Gallus gallus ANLN Anillin actin binding protein

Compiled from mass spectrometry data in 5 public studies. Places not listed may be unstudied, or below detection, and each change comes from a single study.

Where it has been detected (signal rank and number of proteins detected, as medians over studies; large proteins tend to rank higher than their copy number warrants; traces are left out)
- DT40 cells; #850 of 4100 (1 study)
- bursa of Fabricius (Gallus gallus with Reticuloendotheliosis virus); #2100 of 5600 (1 study)
- midbrain; #2800 of 5800 (1 study)
- chondrogenic micromass culture; #4000 of 5900 (1 study)

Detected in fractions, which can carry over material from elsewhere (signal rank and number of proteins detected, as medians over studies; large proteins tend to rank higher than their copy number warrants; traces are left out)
- DT40 cells, chromatin; #570 of 4200 (1 study)

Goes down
- chondrogenic micromass cultures from chicken embryonic limb bud chondroprogenitor cells | day 15 vs day 1 of chondrogenic culture | 1.7x (n=3)
- chondrogenic micromass cultures from chicken embryonic limb bud chondroprogenitor cells | day 6 vs day 1 of chondrogenic culture | 2.7x (n=3)

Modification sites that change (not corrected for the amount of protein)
- S449 phosphorylation (A0A1D5P894): chicken embryos (blastoderm) | 4 h incubation at 37.8 °C vs diapause | 1.3x higher (n=3)
- S91 phosphorylation (A0A1D5P894): chicken embryos (blastoderm) | 4 h incubation at 37.8 °C vs diapause | 1.4x lower (n=3)